**Gossypium hirsutum Glycine-rich protein 2 (LOC107922149) [A0A1U8KYM0]**

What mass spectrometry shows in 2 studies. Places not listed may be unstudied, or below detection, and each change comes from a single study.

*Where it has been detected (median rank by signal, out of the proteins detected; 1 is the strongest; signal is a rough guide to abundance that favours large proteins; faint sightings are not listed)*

pollen, tetrad stage: rank 61 of 4400 (1 study)
pollen, uninucleate microspore stage: rank 99 of 4400 (1 study)
pollen, binucleate microspore stage: rank 160 of 4500 (1 study)
mature pollen: rank 460 of 4400 (1 study)
pollen: rank 280 of 810 (1 study)
anther: rank 1200 of 3100 (1 study)
leaf: rank 1700 of 3000 (1 study)